== Phosphorylation changes in human WTC11 iPS cells after 5 minutes of hypertonic shock ==

WTC11 human induced pluripotent stem cells in pluripotency medium were exposed to hypertonic medium for 5 minutes and compared with untreated cells. Hypertonic shock pulls water out of cells, shrinking the cytoplasm and nucleus and activating stress kinases such as p38 MAPK and the WNK family. Phosphopeptides were enriched from whole-cell digests on titanium dioxide, so each row is an individual phosphorylation site.

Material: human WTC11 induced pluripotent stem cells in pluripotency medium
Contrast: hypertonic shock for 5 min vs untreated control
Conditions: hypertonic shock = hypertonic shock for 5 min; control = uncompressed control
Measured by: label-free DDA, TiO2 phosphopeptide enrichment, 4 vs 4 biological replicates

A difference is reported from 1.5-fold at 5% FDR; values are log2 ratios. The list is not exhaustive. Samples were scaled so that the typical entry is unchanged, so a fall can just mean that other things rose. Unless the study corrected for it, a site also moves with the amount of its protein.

Of 9025 phosphorylation sites compared, 63 were higher and 41 lower in “hypertonic shock” than in “control”.

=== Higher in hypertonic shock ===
HNRNPC S138 [P07910]  +4.7, 4/4 agree, q=0.01
RBM7 S136 [Q9Y580]  +4.6, 4/4 agree, q=0.04
ULK1 S450 [O75385]  +4.3, 3/3 agree, q=0.02
SRRM1 T727 [Q8IYB3]  +3.9, 2/2 agree, q=0.04
TJP1 S178 [Q07157]  +3.5, 3/3 agree, q=0.01
PCM1 S93 [Q15154]  +3.5, 4/4 agree, q=0.01
STIM2 S661 [Q9P246]  +3.4, 4/4 agree, q=0.009
ACACA S80 [Q13085]  +3.3, 4/4 agree, q=0.02
EPN1 T460 [Q9Y6I3]  +3.1, 4/4 agree, q=0.01
AKAP13 T2467 [Q12802]  +3.1, 4/4 agree, q=0.01
NELFE S115 [P18615]  +3.0, 4/4 agree, q=0.01
GIGYF1 S157 [O75420]  +3.0, 4/4 agree, q=0.02
MTDH S298 [Q86UE4]  +3.0, 4/4 agree, q=0.03
GYS1 S645 [P13807]  +3.0, 3/3 agree, q=0.05
SLC20A2 S316 [Q08357]  +2.9, 4/4 agree, q=0.02
PNN S66 [Q9H307]  +2.9, 4/4 agree, q=0.008
HSPB1 S82 [P04792]  +2.9, 4/4 agree, q=0.01
MED24 S862 [O75448]  +2.9, 4/4 agree, q=0.008
TOP2A S1374 [P11388]  +2.8, 4/4 agree, q=0.01
MYO9B T1271 [Q13459]  +2.7, 4/4 agree, q=0.008
BET1 S50 [O15155]  +2.7, 4/4 agree, q=0.01
PARN S557 [O95453]  +2.6, 3/3 agree, q=0.04
STON2 S302 [Q8WXE9]  +2.6, 4/4 agree, q=0.04
KRT18 S18 [P05783]  +2.3, 4/4 agree, q=0.008
SH2D4A S315 [Q9H788]  +2.3, 4/4 agree, q=0.01
DCP1B S275 [Q8IZD4]  +2.3, 4/4 agree, q=0.009
RPTOR S722 [Q8N122]  +2.3, 4/4 agree, q=0.009
CDC42EP3 S89 [Q9UKI2]  +2.2, 3/3 agree, q=0.02
TBC1D1 S627 [Q86TI0]  +2.2, 4/4 agree, q=0.02
WNK1 S2372 [Q9H4A3]  +2.2, 4/4 agree, q=0.008
NELFA S233 [Q9H3P2]  +2.2, 4/4 agree, q=0.01
EPN1 T470 [Q9Y6I3]  +2.2, 4/4 agree, q=0.04
DIP2C S89 [Q9Y2E4]  +2.2, 3/3 agree, q=0.02
TNKS1BP1 S429 [Q9C0C2]  +2.2, 4/4 agree, q=0.008
SNX2 S119 [O60749]  +2.1, 4/4 agree, q=0.01
PLEC S4389 [Q15149]  +2.1, 4/4 agree, q=0.01
WNK1 S1849 [Q9H4A3]  +2.1, 4/4 agree, q=0.04
GFPT2 S244 [O94808]  +2.1, 4/4 agree, q=0.04
TPD52L2 S21 [O43399]  +2.1, 4/4 agree, q=0.008
AFDN S1696 [P55196]  +2.1, 4/4 agree, q=0.02
SON T959 [P18583]  +2.1, 4/4 agree, q=0.02
PRR36 T1082 [Q9H6K5]  +2.1, 4/4 agree, q=0.05
WNK2 S1889 [Q9Y3S1]  +2.0, 4/4 agree, q=0.02
CTNND1 S864 [O60716]  +2.0, 4/4 agree, q=0.04
NCBP2 S13 [P52298]  +2.0, 4/4 agree, q=0.05
PRKD2 S214 [Q9BZL6]  +2.0, 3/3 agree, q=0.03
LUZP1 S659 [Q86V48]  +2.0, 4/4 agree, q=0.02
RRP1B S458 [Q14684]  +1.9, 4/4 agree, q=0.01
ARHGAP1 S51 [Q07960]  +1.9, 4/4 agree, q=0.008
ATRX S729 [P46100]  +1.9, 4/4 agree, q=0.04
MARK2 S571 [Q7KZI7]  +1.8, 4/4 agree, q=0.05
TFE3 S548 [P19532]  +1.7, 4/4 agree, q=0.05
ADGRG2 S1010 [Q8IZP9]  +1.7, 4/4 agree, q=0.01
WDR20 S434 [Q8TBZ3]  +1.6, 4/4 agree, q=0.04
SEC16A S2083 [O15027]  +1.6, 4/4 agree, q=0.01
CROCC S1460 [Q5TZA2]  +1.6, 4/4 agree, q=0.02
SLC4A7 S233 [Q9Y6M7]  +1.6, 4/4 agree, q=0.04
ERCC6L S820 [Q2NKX8]  +1.5, 4/4 agree, q=0.01
TOMM22 S15 [Q9NS69]  +1.5, 4/4 agree, q=0.01
CAMSAP2 S464 [Q08AD1]  +1.5, 4/4 agree, q=0.03
REEP4 S152 [Q9H6H4]  +1.5, 4/4 agree, q=0.04
SYNRG S752 [Q9UMZ2]  +1.3, 4/4 agree, q=0.05
SLCO4A1 S40 [Q96BD0]  +1.3, 4/4 agree, q=0.04

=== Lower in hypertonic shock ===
MCMBP T160 [Q9BTE3]  -4.5, 2/2 agree, q=0.01
SUPT6H T1539 [Q7KZ85]  -3.9, 3/3 agree, q=0.008
DLG1 S573 [Q12959]  -3.6, 3/3 agree, q=0.02
PRPF6 T266 [O94906]  -3.1, 3/3 agree, q=0.008
CRABP1 S12 [P29762]  -2.9, 3/3 agree, q=0.04
PLEKHA5 S382 [Q9HAU0]  -2.9, 4/4 agree, q=0.008
EIF3A S1188 [Q14152]  -2.7, 3/3 agree, q=0.01
SPAG9 S185 [O60271]  -2.6, 2/2 agree, q=0.05
SNRNP70 S320 [P08621]  -2.5, 4/4 agree, q=0.02
TRIM56 T442 [Q9BRZ2]  -2.4, 4/4 agree, q=0.02
SAFB S604 [Q15424]  -2.3, 4/4 agree, q=0.008
USP6NL S680 [Q92738]  -2.3, 4/4 agree, q=0.02
NDRG2 S332 [Q9UN36]  -2.3, 4/4 agree, q=0.02
SEMA4B S830 [Q9NPR2]  -2.2, 4/4 agree, q=0.01
SAP30BP S52 [Q9UHR5]  -2.2, 4/4 agree, q=0.009
SRRM2 T2599 [Q9UQ35]  -2.0, 3/3 agree, q=0.03
RIOK2 S412 [Q9BVS4]  -2.0, 4/4 agree, q=0.01
SF3B1 S129 [O75533]  -1.9, 4/4 agree, q=0.04
CHD7 S2395 [Q9P2D1]  -1.9, 4/4 agree, q=0.01
CTNND1 S268 [O60716]  -1.8, 4/4 agree, q=0.02
MAP4K5 S335 [Q9Y4K4]  -1.8, 4/4 agree, q=0.01
UPF3B T169 [Q9BZI7]  -1.8, 4/4 agree, q=0.02
RETREG3 T307 [Q86VR2]  -1.8, 4/4 agree, q=0.04
SSRP1 S659 [Q08945]  -1.7, 4/4 agree, q=0.01
ACSS2 S30 [Q9NR19]  -1.7, 4/4 agree, q=0.01
TGS1 S89 [Q96RS0]  -1.7, 4/4 agree, q=0.02
KCTD12 S187 [Q96CX2]  -1.7, 3/3 agree, q=0.04
MAF1 S75 [Q9H063]  -1.7, 3/3 agree, q=0.02
CD2AP S458 [Q9Y5K6]  -1.7, 4/4 agree, q=0.01
POLA2 T130 [Q14181]  -1.5, 4/4 agree, q=0.03
PPFIA1 S666 [Q13136]  -1.5, 4/4 agree, q=0.02
USP9X S1600 [Q93008]  -1.4, 4/4 agree, q=0.04
PAWR S259 [Q96IZ0]  -1.4, 4/4 agree, q=0.04
CNKSR2 S908 [Q8WXI2]  -1.4, 4/4 agree, q=0.04
TCOF1 T249 [Q13428]  -1.4, 4/4 agree, q=0.04
UPF1 S1127 [Q92900]  -1.4, 4/4 agree, q=0.04
SRRM2 T367 [Q9UQ35]  -1.3, 4/4 agree, q=0.04
AKT1S1 T246 [Q96B36]  -1.3, 4/4 agree, q=0.03
SEPTIN9 T38 [Q9UHD8]  -1.3, 4/4 agree, q=0.05
TAOK1 S445 [Q7L7X3]  -1.3, 4/4 agree, q=0.03
TRIP10 S299 [Q15642]  -1.2, 4/4 agree, q=0.05

Several classic stress and energy-sensing sites rise after shock: HSPB1 S82, a p38–MK2 target, and ACACA S80 and RPTOR S722, both phosphorylated by AMPK. Sites on splicing and mRNA-processing proteins such as SNRNP70, SF3B1, SRRM2 and PRPF6 fall, while others, such as HNRNPC S138, SRRM1 T727 and PNN S66, rise. Site levels are not corrected for protein amount, although protein abundance is unlikely to shift much within 5 minutes.